# Proteins near NRL5 in Arabidopsis seedlings under low water potential: NRL5-miniTurbo versus a free YFP-miniTurbo control

NRL5 is a plant NPH3/RPT2-like protein with BTB and NPH3 domains, and it is needed for normal tolerance of low water potential. Seedlings expressing NRL5-miniTurbo from the NRL5 promoter in an nrl5 mutant, and control seedlings expressing YFP-miniTurbo from the same promoter, were moved to PEG-infused agar at -0.7 MPa for four days. Proteins biotinylated by the ligase were then captured on streptavidin.

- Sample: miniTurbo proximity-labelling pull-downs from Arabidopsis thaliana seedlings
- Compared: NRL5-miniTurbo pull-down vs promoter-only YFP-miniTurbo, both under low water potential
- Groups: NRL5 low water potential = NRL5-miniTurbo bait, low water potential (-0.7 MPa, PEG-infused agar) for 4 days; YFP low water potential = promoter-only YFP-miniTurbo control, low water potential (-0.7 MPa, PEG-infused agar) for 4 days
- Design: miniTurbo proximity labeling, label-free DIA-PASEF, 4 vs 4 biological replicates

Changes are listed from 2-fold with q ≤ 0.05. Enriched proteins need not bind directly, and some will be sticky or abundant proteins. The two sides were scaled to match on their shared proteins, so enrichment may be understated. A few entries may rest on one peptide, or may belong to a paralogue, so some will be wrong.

Of 1548 proteins tested, 78 were enriched.

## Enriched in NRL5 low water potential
At1g67900 (BTB/POZ domain-containing protein At1g67900): 460×; NPY1 (Phototropic-responsive NPH3 family protein NPY1): 170×; PIN7 (Auxin efflux carrier component 7): 100×; NPY5 (Phototropic-responsive NPH3 family protein NPY5): 97×; PIN3 (Auxin efflux carrier component 3): 75×; PBL16 (Probable serine/threonine-protein kinase PBL16): 17×; At1g11330 (G-type lectin S-receptor-like serine/threonine-protein kinase At1g11330): 13×; CST (Probable serine/threonine-protein kinase CST): 12×; HIPP34 (Heavy metal-associated isoprenylated plant protein 34): 10×; At1g16860 (Uncharacterized membrane protein At1g16860): 9.5×; At1g10140 (At1g10140): 9.2×; HPCA1 (Leucine-rich repeat receptor protein kinase HPCA1): 8.9×; At1g11300 (G-type lectin S-receptor-like serine/threonine-protein kinase At1g11300): 8.5×; SUC1 (Sucrose transport protein SUC1): 6.3×; At3g48200 (Transmembrane protein): 5.7×; FH6 (Formin-like protein 6): 5.3×; SUC2 (Sucrose transport protein SUC2): 5.3×; At5g48800 (BTB/POZ domain-containing protein At5g48800): 5.2×; At5g09960 ((thale cress) hypothetical protein): 5.1×.
CBC2 (Serine/threonine-protein kinase 52): 5×; SYP132 (Syntaxin-132): 4.8×; RIN4 (RPM1-interacting protein 4): 4.5×; PIP2-7 (Aquaporin PIP2-7): 4.5×; At5g04550 ((thale cress) hypothetical protein): 4.3×; TMK4 (Receptor-like kinase TMK4): 4.2×; CBC1 (Serine/threonine-protein kinase 54): 4.1×; RPT2 (Root phototropism protein 2): 4.1×; At5g38990 (Probable receptor-like protein kinase At5g38990): 4.1×; LRR-RLK (Probable leucine-rich repeat receptor-like serine/threonine-protein kinase At3g14840): 4×; XBAT35 (Putative E3 ubiquitin-protein ligase XBAT35): 4×; RPT3 (Root phototropism protein 3): 3.9×; PBL17 (Probable serine/threonine-protein kinase PBL17): 3.7×; PTI11 (PTI1-like tyrosine-protein kinase 1): 3.7×; At1g53430 (Probable LRR receptor-like serine/threonine-protein kinase At1g53430): 3.7×; At3g27350 (Transcriptional regulator ATRX-like protein): 3.6×; AHA11 (ATPase 11, plasma membrane-type): 3.5×; FER (Receptor-like protein kinase FERONIA): 3.4×; PIP2-1 (Aquaporin PIP2-1): 3.4×.
PIP1-2 (Aquaporin PIP1-2): 3.3×; At1g72550 (Phenylalanine--tRNA ligase beta subunit, cytoplasmic): 3.3×; AHA1 (ATPase 1, plasma membrane-type): 3.2×; At4g15610 (CASP-like protein 1D1): 3.1×; SCAMP4 (Secretory carrier-associated membrane protein 4): 3.1×; SR1IP1 (BTB/POZ domain-containing protein SR1IP1): 3×; AHA2 (ATPase 2, plasma membrane-type): 3×; PERK1 (Proline-rich receptor-like protein kinase PERK1): 2.9×; psbF (Cytochrome b559 subunit beta): 2.8×; PIP1-1 (Aquaporin PIP1-1): 2.8×; SYP71 (Syntaxin-71): 2.7×; FREE1 (Protein FREE1): 2.6×; ACA8 (Calcium-transporting ATPase 8, plasma membrane-type): 2.6×; At3g63260 (non-specific serine/threonine protein kinase): 2.6×; RBG8 (Glycine-rich RNA-binding protein 8): 2.6×; At4g24830 (Argininosuccinate synthase, chloroplastic): 2.4×; AGD3 (ADP-ribosylation factor GTPase-activating protein AGD3): 2.4×; SYT1 (Synaptotagmin-1): 2.4×; YKT61 (VAMP-like protein YKT61): 2.3×.
PSAE2 (Photosystem I reaction center subunit IV B, chloroplastic): 2.3×; PIP2-6 (Probable aquaporin PIP2-6): 2.2×; At2g20550 (AT2G20550 protein): 2.2×; COPT2 (Copper transporter 2): 2.2×; ndhA (NAD(P)H-quinone oxidoreductase subunit 1, chloroplastic): 2.1×; LHCA2 (Photosystem I chlorophyll a/b-binding protein 2, chloroplastic): 2.1×; PSAK (Photosystem I reaction center subunit psaK, chloroplastic): 2.1×; LHCB1.3 (Chlorophyll a-b binding protein 1, chloroplastic): 2×; At1g61400/At1g61430 (G-type lectin S-receptor-like serine/threonine-protein kinase At1g61400): 2×; ABCB20 (ABC transporter B family member 20): 2×; TPT (Triose phosphate/phosphate translocator TPT, chloroplastic): 2×; PSI3 (Protein PSK SIMULATOR 3): 2×.

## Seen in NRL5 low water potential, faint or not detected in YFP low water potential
PIN6 (Auxin efflux carrier component 6): 4/4 replicates; At5g47800 (BTB/POZ domain-containing protein At5g47800): 4/4 replicates; NPY3 (Phototropic-responsive NPH3 family protein NPY3): 4/4 replicates; At3g05050 ((thale cress) hypothetical protein): 4/4 replicates; CRK3 (Cysteine-rich receptor-like protein kinase 3): 4/4 replicates; At5g50860 (Protein kinase domain-containing protein): 4/4 replicates; SD113 (G-type lectin S-receptor-like serine/threonine-protein kinase SD1-13): 4/4 replicates; At1g06840 (Probable LRR receptor-like serine/threonine-protein kinase At1g06840): 4/4 replicates; At5g18500 (Probable receptor-like protein kinase At5g18500): 4/4 replicates.

Besides NPH3-family relatives (NPY1, NPY5, RPT2) and PIN auxin carriers, the enriched set includes the Q-SNARE SYP132, the proton pump AHA2 and the aquaporin PIP2-7, all proteins that pass through exocytic trafficking to the plasma membrane. Several receptor-like kinases, FERONIA and HPCA1 among them, are also enriched. Because the control is a free cytosolic ligase, some enrichment reflects NRL5 being at the membrane, not specific binding.